# VIM, Vimentin, Canis lupus

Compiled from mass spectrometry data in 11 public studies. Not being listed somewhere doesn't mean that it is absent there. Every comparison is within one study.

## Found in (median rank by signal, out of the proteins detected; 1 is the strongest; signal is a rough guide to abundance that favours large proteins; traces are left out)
- endothelial colony-forming cells; #2 of 7200 (1 study)
- MDCK cells (Canis lupus familiaris with Influenza A virus); #2 of 1300 (1 study)
- mammary tumor; #4 of 2000 (1 study)
- SI-6 cells (Canis lupus familiaris with Influenza A virus); #9 of 1300 (1 study)
- mammary gland stroma; #7 of 160 (1 study)
- cerebrospinal fluid; #500 of 1000 (1 study)

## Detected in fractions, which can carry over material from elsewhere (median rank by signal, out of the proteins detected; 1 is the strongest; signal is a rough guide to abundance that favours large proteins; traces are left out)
- adipose-derived mesenchymal stem cells, culture medium; #8 of 580 (2 studies, 2 to 15)
- dog uterine stromal cells, extracellular vesicles; #28 of 2200 (1 study)
- MDCK cells, extracellular vesicles; #26 of 680 (2 studies, 24 to 29)
- duodenum, mucus; #600 of 3300 (1 study)
- cecum, mucus; #630 of 2700 (1 study)
- jejunum, mucus; #920 of 3500 (1 study)